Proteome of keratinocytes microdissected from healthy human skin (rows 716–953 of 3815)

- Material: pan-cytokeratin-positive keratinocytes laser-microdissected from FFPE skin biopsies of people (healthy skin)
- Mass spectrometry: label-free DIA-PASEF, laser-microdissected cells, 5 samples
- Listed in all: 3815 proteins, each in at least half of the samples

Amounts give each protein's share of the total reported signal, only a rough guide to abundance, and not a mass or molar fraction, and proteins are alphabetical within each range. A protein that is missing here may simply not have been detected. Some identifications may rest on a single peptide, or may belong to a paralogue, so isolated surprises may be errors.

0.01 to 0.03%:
AAMDC (Mth938 domain-containing protein); ACAT2 (Acetyl-CoA acetyltransferase, cytosolic); ACTA1 (Actin, alpha skeletal muscle); ANP32A (Acidic leucine-rich nuclear phosphoprotein 32 family member A); AP1S2 (AP-1 complex subunit sigma-2); AP2M1 (AP-2 complex subunit mu); APEH (Acylamino-acid-releasing enzyme); API5 (Apoptosis inhibitor 5); APOB (Apolipoprotein B-100); APOL4 (Apolipoprotein L4); ARF5 (ADP-ribosylation factor 5); ARL6IP5 (PRA1 family protein 3); ARPC5 (Actin-related protein 2/3 complex subunit 5); ARPC5L (Actin-related protein 2/3 complex subunit 5-like protein); ATIC (Bifunctional purine biosynthesis protein ATIC); ATP2B4 (Plasma membrane calcium-transporting ATPase 4); ATP2C1 (Calcium-transporting ATPase type 2C member 1); ATP5F1D (ATP synthase F(1) complex subunit delta, mitochondrial); ATP5PB (ATP synthase peripheral stalk subunit b, mitochondrial); BBOX1 (Gamma-butyrobetaine dioxygenase); BCKDHA (2-oxoisovalerate dehydrogenase subunit alpha, mitochondrial).
BDH2 (Dehydrogenase/reductase SDR family member 6); BTF3L4 (Transcription factor BTF3 homolog 4); CANX (Calnexin); CAVIN1 (Caveolae-associated protein 1); CCT6B (T-complex protein 1 subunit zeta-2); CD1A (T-cell surface glycoprotein CD1a); CD99 (CD99 antigen); CDC37 (Hsp90 co-chaperone Cdc37); CDC42EP1 (Cdc42 effector protein 1); CEP164 (Centrosomal protein of 164 kDa); CEP72 (Centrosomal protein of 72 kDa); CIR1; CLDN1 (Claudin-1); CLTB (Clathrin light chain B); COASY (Bifunctional coenzyme A synthase); COCH (Cochlin); COMT (Catechol O-methyltransferase); COPG1 (Coatomer subunit gamma-1); COX6B1 (Cytochrome c oxidase subunit 6B1); CPNE1 (Copine-1); CPSF6 (Cleavage and polyadenylation specificity factor subunit 6).
CPSF7 (Cleavage and polyadenylation specificity factor subunit 7); CRABP2 (Cellular retinoic acid-binding protein 2); CRYAB (Alpha-crystallin B chain); CRYBG1 (Beta/gamma crystallin domain-containing protein 1); CRYZ (Quinone oxidoreductase); CTBP1 (C-terminal-binding protein 1); CYB5A (Cytochrome b5); DBI (Acyl-CoA-binding protein); DCXR (L-xylulose reductase); DDT (D-dopachrome decarboxylase); DDX21 (Nucleolar RNA helicase 2); DDX5 (Probable ATP-dependent RNA helicase DDX5); DHRS1 (Dehydrogenase/reductase SDR family member 1); DKC1 (H/ACA ribonucleoprotein complex subunit DKC1); DNAJA2 (DnaJ homolog subfamily A member 2); DNM1L (Dynamin-1-like protein); DST (Dystonin); DUSP23 (Dual specificity protein phosphatase 23); DYNC1I2 (Cytoplasmic dynein 1 intermediate chain 2); EGFR (Epidermal growth factor receptor); EIF1B/EIF1 (Eukaryotic translation initiation factor 1b).
EIF3B (Eukaryotic translation initiation factor 3 subunit B); EIF3C (Eukaryotic translation initiation factor 3 subunit C); EIF3D (Eukaryotic translation initiation factor 3 subunit D); EIF3I (Eukaryotic translation initiation factor 3 subunit I); EIF3K (Eukaryotic translation initiation factor 3 subunit K); EIF3L (Eukaryotic translation initiation factor 3 subunit L); EIF4A2 (Eukaryotic initiation factor 4A-II); EIF4H (Eukaryotic translation initiation factor 4H); EIF6 (Eukaryotic translation initiation factor 6); EMD (Emerin); EML6 (Echinoderm microtubule-associated protein-like 6); ERAP1 (Endoplasmic reticulum aminopeptidase 1); EWSR1 (RNA-binding protein EWS); FARSB (Phenylalanine--tRNA ligase beta subunit); FH (Fumarate hydratase, mitochondrial); FUBP3 (Far upstream element-binding protein 3); GATD3 (Glutamine amidotransferase-like class 1 domain-containing protein 3, mitochondrial); GBP1 (Guanylate-binding protein 1); GBP2 (Guanylate-binding protein 2); HARS1 (Histidine--tRNA ligase, cytoplasmic); HEBP1 (Heme-binding protein 1).
HIBCH (3-hydroxyisobutyryl-CoA hydrolase, mitochondrial); HLA-C (HLA class I histocompatibility antigen, C alpha chain); HMGN1 (Non-histone chromosomal protein HMG-14); HNRNPDL (Heterogeneous nuclear ribonucleoprotein D-like); HP (Haptoglobin); HSD17B4 (Peroxisomal multifunctional enzyme type 2); HSD17B8 ((3R)-3-hydroxyacyl-CoA dehydrogenase); HSDL2 (Hydroxysteroid dehydrogenase-like protein 2); IARS1 (Isoleucine--tRNA ligase, cytoplasmic); IGHG2 (Immunoglobulin heavy constant gamma 2); IL18 (Interleukin-18); IMMT (MICOS complex subunit MIC60); IMPDH2 (Inosine-5'-monophosphate dehydrogenase 2); IRF6 (Interferon regulatory factor 6); ISOC1 (Isochorismatase domain-containing protein 1); ITGA6 (Integrin alpha-6); ITGB4 (Integrin beta-4); KCNK10 (Potassium channel subfamily K member 10); KLC3 (Kinesin light chain 3); KPNB1 (Importin subunit beta-1); KRT16 (Keratin, type I cytoskeletal 16).
KRT37 (Keratin, type I cuticular Ha7); LAP3 (Cytosol aminopeptidase); LEMD2 (LEM domain-containing protein 2); LSM3 (U6 snRNA-associated Sm-like protein LSm3); LY9 (T-lymphocyte surface antigen Ly-9); MAPRE1 (Microtubule-associated protein RP/EB family member 1); MAT2A (S-adenosylmethionine synthase isoform type-2); MAT2B (Methionine adenosyltransferase 2 subunit beta); MCTS1 (Malignant T-cell-amplified sequence 1); MYO1D (Unconventional myosin-Id); NAP1L4 (Nucleosome assembly protein 1-like 4); NAPRT (Nicotinate phosphoribosyltransferase); NASP (Nuclear autoantigenic sperm protein); NDRG2 (Protein NDRG2); NDUFA4L2 (NADH dehydrogenase [ubiquinone] 1 alpha subcomplex subunit 4-like 2); NDUFA9 (NADH dehydrogenase [ubiquinone] 1 alpha subcomplex subunit 9, mitochondrial); NDUFB4 (NADH dehydrogenase [ubiquinone] 1 beta subcomplex subunit 4); NDUFS5 (NADH dehydrogenase [ubiquinone] iron-sulfur protein 5); NECTIN1 (Nectin-1); NECTIN4 (Nectin-4); NFIC (Nuclear factor 1 C-type).
NIT2 (Omega-amidase NIT2); NOP58 (Nucleolar protein 58); OXSR1 (Serine/threonine-protein kinase OSR1); PABPN1/BCL2L2 (Polyadenylate-binding protein 2); PAFAH1B2 (Platelet-activating factor acetylhydrolase IB subunit alpha2); PAICS (Bifunctional phosphoribosylaminoimidazole carboxylase/phosphoribosylaminoimidazole succinocarboxamide synthetase); PALMD (Palmdelphin); PARP1 (Poly [ADP-ribose] polymerase 1); PBLD (Phenazine biosynthesis-like domain-containing protein); PFKL (ATP-dependent 6-phosphofructokinase, liver type); PGLS (6-phosphogluconolactonase); PGM1 (Phosphoglucomutase-1); PGM2L1 (Glucose 1,6-bisphosphate synthase); PHYHIP (Phytanoyl-CoA hydroxylase-interacting protein); PITPNA (Phosphatidylinositol transfer protein alpha isoform); PLIN3 (Perilipin-3); PMVK (Phosphomevalonate kinase); PRKAR2A (cAMP-dependent protein kinase type II-alpha regulatory subunit); PRMT5 (Protein arginine N-methyltransferase 5); PRXL2A (Peroxiredoxin-like 2A); PSMB2 (Proteasome subunit beta type-2).
PSMB4 (Proteasome subunit beta type-4); PSMC2 (26S proteasome regulatory subunit 7); PSMC4 (26S proteasome regulatory subunit 6B); PSMC5 (26S proteasome regulatory subunit 8); PSMC6 (26S proteasome regulatory subunit 10B); PSMD13 (26S proteasome non-ATPase regulatory subunit 13); PSMD2 (26S proteasome non-ATPase regulatory subunit 2); PSMD6 (26S proteasome non-ATPase regulatory subunit 6); PSMD7 (26S proteasome non-ATPase regulatory subunit 7); PSMD8 (26S proteasome non-ATPase regulatory subunit 8); PSMD9 (26S proteasome non-ATPase regulatory subunit 9); PSME2 (Proteasome activator complex subunit 2); PSPC1 (Paraspeckle component 1); PTGES (Prostaglandin E synthase); PTGES3 (Prostaglandin E synthase 3); PTMA (Prothymosin alpha); PTPRT (Receptor-type tyrosine-protein phosphatase T); QARS1 (Glutamine--tRNA ligase); RAB15 (Ras-related protein Rab-15); RAB35 (Ras-related protein Rab-35); RAB3D (Ras-related protein Rab-3D).
RAP1B (Ras-related protein Rap-1b); RBM14 (RNA-binding protein 14); REEP5 (Receptor expression-enhancing protein 5); RPA1 (Replication protein A 70 kDa DNA-binding subunit); RPL28 (Large ribosomal subunit protein eL28); RPS21 (Small ribosomal subunit protein eS21); RUVBL1 (RuvB-like 1); RUVBL2 (RuvB-like 2); S100A16 (Protein S100-A16); S100A2 (Protein S100-A2); SARS1 (Serine--tRNA ligase, cytoplasmic); SBDS (Ribosome maturation protein SBDS); SCARB2 (Lysosome membrane protein 2); SCEL (Sciellin); SEPTIN10 (Septin-10); SEPTIN2 (Septin-2); SEPTIN7 (Septin-7); SEPTIN8 (Septin-8); SERPINA1 (Alpha-1-antitrypsin); SF1 (Splicing factor 1); SF3A1 (Splicing factor 3A subunit 1).
SF3B2 (Splicing factor 3B subunit 2); SF3B3 (Splicing factor 3B subunit 3); SH3BGRL (Adapter SH3BGRL); SHMT1 (Serine hydroxymethyltransferase, cytosolic); SLC25A1 (Tricarboxylate transport protein, mitochondrial); SLC25A20 (Mitochondrial carnitine/acylcarnitine carrier protein); SLC25A24 (Mitochondrial adenyl nucleotide antiporter SLC25A24); SLC35E2B/SLC35E2A (Solute carrier family 35 member E2B); SMC1A (Structural maintenance of chromosomes protein 1A); SNU13 (NHP2-like protein 1); SNX3 (Sorting nexin-3); SNX6 (Sorting nexin-6); SOD3 (Extracellular superoxide dismutase [Cu-Zn]); SRP14 (Signal recognition particle 14 kDa protein); SRRM2 (Serine/arginine repetitive matrix protein 2); SRRT (Serrate RNA effector molecule homolog); STAT3 (Signal transducer and activator of transcription 3); STOM (Stomatin); STT3A (Dolichyl-diphosphooligosaccharide--protein glycosyltransferase subunit STT3A); SUCLG1 (Succinate--CoA ligase [ADP/GDP-forming] subunit alpha, mitochondrial); SULT2B1 (Sulfotransferase 2B1).
SYNCRIP (Heterogeneous nuclear ribonucleoprotein Q); SYNE2 (Nesprin-2); TBCA (Tubulin-specific chaperone A); THEM5 (Acyl-coenzyme A thioesterase THEM5); TMA7 (Translation machinery-associated protein 7); TMED9 (Transmembrane emp24 domain-containing protein 9); TP63 (Tumor protein 63); TPD52L2 (Tumor protein D54); TPP1 (Tripeptidyl-peptidase 1); TPPP (Tubulin polymerization-promoting protein); TRIM23 (E3 ubiquitin-protein ligase TRIM23); TSN (Translin); TTC7B (Tetratricopeptide repeat protein 7B); TTLL12 (Tubulin--tyrosine ligase-like protein 12); TUBB6 (Tubulin beta-6 chain); UBE2I (SUMO-conjugating enzyme UBC9); UGP2 (UTP--glucose-1-phosphate uridylyltransferase); UNC45A (Protein unc-45 homolog A); UQCRB (Cytochrome b-c1 complex subunit 7); UQCRC2 (Cytochrome b-c1 complex subunit 2, mitochondrial); UQCRQ (Cytochrome b-c1 complex subunit 8).
USP5 (Ubiquitin carboxyl-terminal hydrolase 5); VARS1 (Valine--tRNA ligase); VPS29 (Vacuolar protein sorting-associated protein 29); VPS36 (Vacuolar protein-sorting-associated protein 36); XPO1 (Exportin-1); YWHAH (14-3-3 protein eta); YWHAQ (14-3-3 protein theta).